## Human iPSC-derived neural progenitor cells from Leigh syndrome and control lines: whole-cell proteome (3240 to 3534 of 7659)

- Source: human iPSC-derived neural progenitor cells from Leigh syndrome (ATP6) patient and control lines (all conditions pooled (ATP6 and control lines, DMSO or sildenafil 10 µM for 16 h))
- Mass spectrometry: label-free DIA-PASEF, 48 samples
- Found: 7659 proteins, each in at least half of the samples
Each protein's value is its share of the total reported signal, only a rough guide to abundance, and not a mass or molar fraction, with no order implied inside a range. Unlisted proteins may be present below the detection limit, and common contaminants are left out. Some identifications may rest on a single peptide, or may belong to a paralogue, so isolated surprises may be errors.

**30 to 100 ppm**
Gene	Accession	Protein
AAR2	Q9Y312	Protein AAR2 homolog
ABHD16A	O95870	Phosphatidylserine lipase ABHD16A
ABRAXAS2	Q15018	BRISC complex subunit Abraxas 2
ACAD11	Q709F0	Acyl-CoA dehydrogenase family member 11
ACBD6	Q9BR61	Acyl-CoA-binding domain-containing protein 6
ADAM17	P78536	Disintegrin and metalloproteinase domain-containing protein 17
ADGRG1	Q9Y653	Adhesion G-protein coupled receptor G1
AGPAT5	Q9NUQ2	1-acyl-sn-glycerol-3-phosphate acyltransferase epsilon
AKR7A2	O43488	Aflatoxin B1 aldehyde reductase member 2
ANKHD1	Q8IWZ3	Ankyrin repeat and KH domain-containing protein 1
ANKLE2	Q86XL3	Ankyrin repeat and LEM domain-containing protein 2
ANKRD17	O75179	Ankyrin repeat domain-containing protein 17
ANXA2	P07355	Annexin A2
AP3S1	Q92572	AP-3 complex subunit sigma-1
APBA2	Q99767	Amyloid-beta A4 precursor protein-binding family A member 2
APRT	P07741	Adenine phosphoribosyltransferase
ARFIP2	P53365	Arfaptin-2
ARHGAP1	Q07960	Rho GTPase-activating protein 1
ARID3A	Q99856	AT-rich interactive domain-containing protein 3A
ARIH1	Q9Y4X5	E3 ubiquitin-protein ligase ARIH1
ARL6IP1	Q15041	ADP-ribosylation factor-like protein 6-interacting protein 1
AS3MT	Q9HBK9	Arsenite methyltransferase
ASPSCR1	Q9BZE9	Tether containing UBX domain for GLUT4
ATAD2B	Q9ULI0	ATPase family AAA domain-containing protein 2B
ATF2	P15336	Cyclic AMP-dependent transcription factor ATF-2
ATP13A1	Q9HD20	Endoplasmic reticulum transmembrane helix translocase
ATP6AP2	O75787	Renin receptor
ATP6V0A1	Q93050	V-type proton ATPase 116 kDa subunit a 1
ATP6V1F	Q16864	V-type proton ATPase subunit F
ATPAF1	Q5TC12	ATP synthase mitochondrial F1 complex assembly factor 1
AVEN	Q9NQS1	Cell death regulator Aven
BICRA	Q9NZM4	BRD4-interacting chromatin-remodeling complex-associated protein
BOD1	Q96IK1	Biorientation of chromosomes in cell division protein 1
BRK1	Q8WUW1	Protein BRICK1
C1orf52	Q8N6N3	UPF0690 protein C1orf52
CAAP1	Q9H8G2	Caspase activity and apoptosis inhibitor 1
CAMK2G	Q13555	Calcium/calmodulin-dependent protein kinase type II subunit gamma
CBX8	Q9HC52	Chromobox protein homolog 8
CCDC17	Q96LX7	Coiled-coil domain-containing protein 17
CCDC93	Q567U6	Coiled-coil domain-containing protein 93
CCNB1	P14635	G2/mitotic-specific cyclin-B1
CCP110	O43303	Centriolar coiled-coil protein of 110 kDa
CD46	P15529	Membrane cofactor protein
CDC23	Q9UJX2	Cell division cycle protein 23 homolog
CDC26	Q8NHZ8	Anaphase-promoting complex subunit CDC26
CDV3	Q9UKY7	Protein CDV3 homolog
CENPH	Q9H3R5	Centromere protein H
CENPU	Q71F23	Centromere protein U
CEP43	O95684	Centrosomal protein 43
CETN2	P41208	Centrin-2
CHD8	Q9HCK8	Chromodomain-helicase-DNA-binding protein 8
CHEK2	O96017	Serine/threonine-protein kinase Chk2
CKS1B	P61024	Cyclin-dependent kinases regulatory subunit 1
CKS2	P33552	Cyclin-dependent kinases regulatory subunit 2
CLK2	P49760	Dual specificity protein kinase CLK2
CLN5	O75503	Bis(monoacylglycero)phosphate synthase CLN5
CLP1	Q92989	Polyribonucleotide 5'-hydroxyl-kinase Clp1
CNOT10	Q9H9A5	CCR4-NOT transcription complex subunit 10
COMMD2	Q86X83	COMM domain-containing protein 2
COMMD4	Q9H0A8	COMM domain-containing protein 4
CRIPT	Q9P021	Cysteine-rich PDZ-binding protein
CSNK1E	P49674	Casein kinase I isoform epsilon
CUX1	CUX1	
DAXX	Q9UER7	Death domain-associated protein 6
DBR1	Q9UK59	Lariat debranching enzyme
DCP2	Q8IU60	m7GpppN-mRNA hydrolase
DDRGK1	Q96HY6	DDRGK domain-containing protein 1
DGCR8	Q8WYQ5	Microprocessor complex subunit DGCR8
DMAP1	Q9NPF5	DNA methyltransferase 1-associated protein 1
DNAAF5	Q86Y56	Dynein axonemal assembly factor 5
DNASE2	O00115	Deoxyribonuclease-2-alpha
DOCK1	Q14185	Dedicator of cytokinesis protein 1
DUSP12	Q9UNI6	Dual specificity protein phosphatase 12
DYNLT2B	Q8WW35	Dynein light chain Tctex-type protein 2B
EEFSEC	P57772	Selenocysteine-specific elongation factor
EIF4ENIF1	Q9NRA8	Eukaryotic translation initiation factor 4E transporter
ELP2	Q6IA86	Elongator complex protein 2
EML1	O00423	Echinoderm microtubule-associated protein-like 1
ENDOG	Q14249	Endonuclease G, mitochondrial
EPM2AIP1	Q7L775	EPM2A-interacting protein 1
EXOC8	Q8IYI6	Exocyst complex component 8
FANCD2	Q9BXW9	Fanconi anemia group D2 protein
FANCI	Q9NVI1	Fanconi anemia group I protein
FIBP	O43427	Acidic fibroblast growth factor intracellular-binding protein
FKBP15	Q5T1M5	FK506-binding protein 15
FOXK1	P85037	Forkhead box protein K1
FRMD6	Q96NE9	FERM domain-containing protein 6
GALNT7	Q86SF2	N-acetylgalactosaminyltransferase 7
GEMIN4	P57678	Gem-associated protein 4
GFER	P55789	FAD-linked sulfhydryl oxidase ALR
GINS4	Q9BRT9	DNA replication complex GINS protein SLD5
GNAI1	P63096	Guanine nucleotide-binding protein G(i) subunit alpha-1
GNB4	Q9HAV0	Guanine nucleotide-binding protein subunit beta-4
GOPC	Q9HD26	Golgi-associated PDZ and coiled-coil motif-containing protein
GOSR1	O95249	Golgi SNAP receptor complex member 1
GPALPP1	Q8IXQ4	GPALPP motifs-containing protein 1
GPN3	Q9UHW5	GPN-loop GTPase 3
GRIPAP1	Q4V328	GRIP1-associated protein 1
GSTK1	Q9Y2Q3	Glutathione S-transferase kappa 1
GYS1	P13807	Glycogen [starch] synthase, muscle
HACL1	Q9UJ83	2-hydroxyacyl-CoA lyase 1
HCCS	P53701	Holocytochrome c-type synthase
HDHD2	Q9H0R4	Haloacid dehalogenase-like hydrolase domain-containing protein 2
HLTF	Q14527	Helicase-like transcription factor
HMBS	P08397	Porphobilinogen deaminase
HOMER3	Q9NSC5	Homer protein homolog 3
HSPA14	Q0VDF9	Heat shock 70 kDa protein 14
IGF1R	P08069	Insulin-like growth factor 1 receptor
ING1	Q9UK53	Inhibitor of growth protein 1
INPPL1	O15357	Phosphatidylinositol 3,4,5-trisphosphate 5-phosphatase 2
INTS6	Q9UL03	Integrator complex subunit 6
KANSL2	Q9H9L4	KAT8 regulatory NSL complex subunit 2
KLC4	Q9NSK0	Kinesin light chain 4
KRI1	Q8N9T8	Protein KRI1 homolog
LAMB2	P55268	Laminin subunit beta-2
LANCL2	Q9NS86	LanC-like protein 2
LEF1	Q9UJU2	Lymphoid enhancer-binding factor 1
LIMD2	Q9BT23	LIM domain-containing protein 2
LRRC20	Q8TCA0	Leucine-rich repeat-containing protein 20
LRRN1	Q6UXK5	Leucine-rich repeat neuronal protein 1
LSAMP	Q13449	Limbic system-associated membrane protein
LUZP1	Q86V48	Leucine zipper protein 1
MACROD1	Q9BQ69	ADP-ribose glycohydrolase MACROD1
MAD2L1	Q13257	Mitotic spindle assembly checkpoint protein MAD2A
MAD2L2	Q9UI95	Mitotic spindle assembly checkpoint protein MAD2B
MAEA	Q7L5Y9	E3 ubiquitin-protein transferase MAEA
MAPK3	P27361	Mitogen-activated protein kinase 3
MARS2	Q96GW9	Methionine--tRNA ligase, mitochondrial
MECR	Q9BV79	Enoyl-[acyl-carrier-protein] reductase, mitochondrial
MED22	Q15528	Mediator of RNA polymerase II transcription subunit 22
MED30	Q96HR3	Mediator of RNA polymerase II transcription subunit 30
METTL16	Q86W50	RNA N(6)-adenosine-methyltransferase METTL16
MFN1	Q8IWA4	Mitofusin-1
MPG	P29372	DNA-3-methyladenine glycosylase
MPRIP	Q6WCQ1	Myosin phosphatase Rho-interacting protein
MRPS11	P82912	Small ribosomal subunit protein uS11m
MRPS14	O60783	Small ribosomal subunit protein uS14m
MRPS33	Q9Y291	Small ribosomal subunit protein mS33
MTERF3	Q96E29	Transcription termination factor 3, mitochondrial
MTMR6	Q9Y217	Phosphatidylinositol-3,5-bisphosphate 3-phosphatase MTMR6
MVD	P53602	Diphosphomevalonate decarboxylase
MYO18A	MYO18A	
NAA25	Q14CX7	N-alpha-acetyltransferase 25, NatB auxiliary subunit
NCK1	P16333	SH2/SH3 adapter protein NCK1
NDUFAF1	Q9Y375	Complex I intermediate-associated protein 30, mitochondrial
NDUFB6	O95139	NADH dehydrogenase [ubiquinone] 1 beta subcomplex subunit 6
NDUFV3	P56181	NADH dehydrogenase [ubiquinone] flavoprotein 3, mitochondrial
NELFCD	Q8IXH7	Negative elongation factor C/D
NF2	P35240	Merlin
NFYC	Q13952	Nuclear transcription factor Y subunit gamma
NIPSNAP3A	Q9UFN0	Protein NipSnap homolog 3A
NKRF	O15226	NF-kappa-B-repressing factor
NME7	Q9Y5B8	Nucleoside diphosphate kinase homolog 7
NOB1	Q9ULX3	RNA-binding protein NOB1
NR2F2	P24468	COUP transcription factor 2
NUDT11	Q96G61	Diphosphoinositol polyphosphate phosphohydrolase 3-beta
ORC4	O43929	Origin recognition complex subunit 4
OSBPL1A	Q9BXW6	Oxysterol-binding protein-related protein 1
PALS1	Q8N3R9	Protein PALS1
PARP12	Q9H0J9	Protein mono-ADP-ribosyltransferase PARP12
PARVA	Q9NVD7	Alpha-parvin
PATZ1	Q9HBE1	POZ-, AT hook-, and zinc finger-containing protein 1
PAXIP1	Q6ZW49	PAX-interacting protein 1
PBX2	P40425	Pre-B-cell leukemia transcription factor 2
PCID2	Q5JVF3	PCI domain-containing protein 2
PCK2	Q16822	Phosphoenolpyruvate carboxykinase [GTP], mitochondrial
PCYT2	Q99447	Ethanolamine-phosphate cytidylyltransferase
PDE4C	Q08493	3',5'-cyclic-AMP phosphodiesterase 4C
PDP1	Q9P0J1	[Pyruvate dehydrogenase [acetyl-transferring]]-phosphatase 1, mitochondrial
PDRG1	Q9NUG6	p53 and DNA damage-regulated protein 1
PEX11B	O96011	Peroxisomal membrane protein 11B
PHF10	Q8WUB8	PHD finger protein 10
PHF8	Q9UPP1	Histone lysine demethylase PHF8
PIH1D1	Q9NWS0	PIH1 domain-containing protein 1
PIK3C2A	O00443	Phosphatidylinositol 4-phosphate 3-kinase C2 domain-containing subunit alpha
PISD	Q9UG56	Phosphatidylserine decarboxylase proenzyme, mitochondrial
PNISR	Q8TF01	Arginine/serine-rich protein PNISR
PNKD	Q8N490	Probable thioesterase PNKD
PNMA1	Q8ND90	Paraneoplastic antigen Ma1
POLA1	P09884	DNA polymerase alpha catalytic subunit
POLR1E	Q9GZS1	DNA-directed RNA polymerase I subunit RPA49
POLR1F	Q3B726	DNA-directed RNA polymerase I subunit RPA43
POLR2H	P52434	DNA-directed RNA polymerases I, II, and III subunit RPABC3
POLR3A	O14802	DNA-directed RNA polymerase III subunit RPC1
POLR3F	Q9H1D9	DNA-directed RNA polymerase III subunit RPC6
POU3F4	P49335	POU domain, class 3, transcription factor 4
PPCS	Q9HAB8	Phosphopantothenate--cysteine ligase
PPFIBP1	Q86W92	Liprin-beta-1
PPIP5K2	O43314	Inositol hexakisphosphate and diphosphoinositol-pentakisphosphate kinase 2
PPM1B	O75688	Protein phosphatase 1B
PRIM2	P49643	DNA primase large subunit
PRKAB1	Q9Y478	5'-AMP-activated protein kinase subunit beta-1
PRR3	P79522	Proline-rich protein 3
PRRC2B	Q5JSZ5	Protein PRRC2B
PSMF1	Q92530	Proteasome inhibitor PI31 subunit
PTN	P21246	Pleiotrophin
PTPN12	Q05209	Tyrosine-protein phosphatase non-receptor type 12
PTPN2	P17706	Tyrosine-protein phosphatase non-receptor type 2
PTPN23	Q9H3S7	Tyrosine-protein phosphatase non-receptor type 23
PURB	Q96QR8	Transcriptional regulator protein Pur-beta
QRSL1	Q9H0R6	Glutamyl-tRNA(Gln) amidotransferase subunit A, mitochondrial
QTRT1	Q9BXR0	Queuine tRNA-ribosyltransferase catalytic subunit 1
RAB13	P51153	Ras-related protein Rab-13
RABEP1	Q15276	Rab GTPase-binding effector protein 1
RAD18	Q9NS91	E3 ubiquitin-protein ligase RAD18
RAF1	P04049	RAF proto-oncogene serine/threonine-protein kinase
RBM4B	Q9BQ04	RNA-binding protein 4B
RCC1L	Q96I51	RCC1-like G exchanging factor-like protein
REXO4	Q9GZR2	RNA exonuclease 4
RNASET2	O00584	Ribonuclease T2
RNGTT	O60942	mRNA-capping enzyme
RPE	Q96AT9	Ribulose-phosphate 3-epimerase
RPL22L1	Q6P5R6	Ribosomal protein eL22-like
RPP30	P78346	Ribonuclease P protein subunit p30
RRAS2	P62070	Ras-related protein R-Ras2
RRM2	P31350	Ribonucleoside-diphosphate reductase subunit M2
SAP130	Q9H0E3	Histone deacetylase complex subunit SAP130
SARM1	Q6SZW1	NAD(+) hydrolase SARM1
SCAMP3	O14828	Secretory carrier-associated membrane protein 3
SCML2	Q9UQR0	Sex comb on midleg-like protein 2
SCUBE3	Q8IX30	Signal peptide, CUB and EGF-like domain-containing protein 3
SELENBP1	Q13228	Methanethiol oxidase
SENP5	Q96HI0	Sentrin-specific protease 5
SEPTIN4	O43236	Septin-4
SHMT1	P34896	Serine hydroxymethyltransferase, cytosolic
SIN3B	O75182	Paired amphipathic helix protein Sin3b
SKA3	Q8IX90	Spindle and kinetochore-associated protein 3
SLC35B2	Q8TB61	Adenosine 3'-phospho 5'-phosphosulfate transporter 1
SLC44A1	Q8WWI5	Choline transporter-like protein 1
SLU7	O95391	Pre-mRNA-splicing factor SLU7
SMARCD2	Q92925	SWI/SNF-related matrix-associated actin-dependent regulator of chromatin subfamily D member 2
SMC6	Q96SB8	Structural maintenance of chromosomes protein 6
SMYD3	Q9H7B4	Histone-lysine N-methyltransferase SMYD3
SNAPIN	O95295	SNARE-associated protein Snapin
SNIP1	Q8TAD8	Smad nuclear-interacting protein 1
SNX27	Q96L92	Sorting nexin-27
SNX3	O60493	Sorting nexin-3
SNX4	O95219	Sorting nexin-4
SPAST	Q9UBP0	Spastin
SPATA5L1	SPATA5L1	
SPDL1	Q96EA4	Protein Spindly
SPECC1	Q5M775	Cytospin-B
SPEN	Q96T58	Msx2-interacting protein
SRGAP2	O75044	SLIT-ROBO Rho GTPase-activating protein 2
SSR3	Q9UNL2	Translocon-associated protein subunit gamma
STAG1	Q8WVM7	Cohesin subunit SA-1
STX18	Q9P2W9	Syntaxin-18
STX5	Q13190	Syntaxin-5
STXBP4	Q6ZWJ1	Syntaxin-binding protein 4
SURF4	O15260	Surfeit locus protein 4
SWAP70	Q9UH65	Switch-associated protein 70
TACC3	Q9Y6A5	Transforming acidic coiled-coil-containing protein 3
TAGLN	Q01995	Transgelin
TAGLN2	P37802	Transgelin-2
TAX1BP1	Q86VP1	Tax1-binding protein 1
TBC1D15	Q8TC07	TBC1 domain family member 15
TBC1D4	O60343	TBC1 domain family member 4
TBC1D5	Q92609	TBC1 domain family member 5
TCF20	Q9UGU0	Transcription factor 20
TFB2M	Q9H5Q4	Dimethyladenosine transferase 2, mitochondrial
THAP11	Q96EK4	THAP domain-containing protein 11
TIMELESS	Q9UNS1	Protein timeless homolog
TMBIM6	P55061	Bax inhibitor 1
TMEM33	P57088	Transmembrane protein 33
TMEM87A	Q8NBN3	Transmembrane protein 87A
TNS3	Q68CZ2	Tensin-3
TP53I11	O14683	Tumor protein p53-inducible protein 11
TRIM27	P14373	Zinc finger protein RFP
TRMT11	Q7Z4G4	tRNA (guanine(10)-N(2))-methyltransferase TRMT11
TRPC4	Q9UBN4	Short transient receptor potential channel 4
TRUB1	Q8WWH5	Pseudouridylate synthase TRUB1
TTC4	O95801	Tetratricopeptide repeat protein 4
TUBGCP3	Q96CW5	Gamma-tubulin complex component 3
TXLNG	Q9NUQ3	Gamma-taxilin
UBE2G2	P60604	Ubiquitin-conjugating enzyme E2 G2
UBE2Z	Q9H832	Ubiquitin-conjugating enzyme E2 Z
UBE4A	Q14139	Ubiquitin conjugation factor E4 A
UBL4A	P11441	Ubiquitin-like protein 4A
UBR5	O95071	E3 ubiquitin-protein ligase UBR5
UNG	P13051	Uracil-DNA glycosylase
USP37	Q86T82	Ubiquitin carboxyl-terminal hydrolase 37
USP48	Q86UV5	Ubiquitin carboxyl-terminal hydrolase 48
UXS1	Q8NBZ7	UDP-glucuronic acid decarboxylase 1
VPS33A	Q96AX1	Vacuolar protein sorting-associated protein 33A
VPS33B	Q9H267	Vacuolar protein sorting-associated protein 33B
VPS36	Q86VN1	Vacuolar protein-sorting-associated protein 36
VWA8	A3KMH1	von Willebrand factor A domain-containing protein 8
WASHC5	Q12768	WASH complex subunit 5
WDR44	Q5JSH3	WD repeat-containing protein 44
WDR46	O15213	WD repeat-containing protein 46
YES1	P07947	Tyrosine-protein kinase Yes
ZC2HC1A	Q96GY0	Zinc finger C2HC domain-containing protein 1A
ZNF362	Q5T0B9	Zinc finger protein 362
ZNF618	Q5T7W0	Zinc finger protein 618
ZNF668	Q96K58	Zinc finger protein 668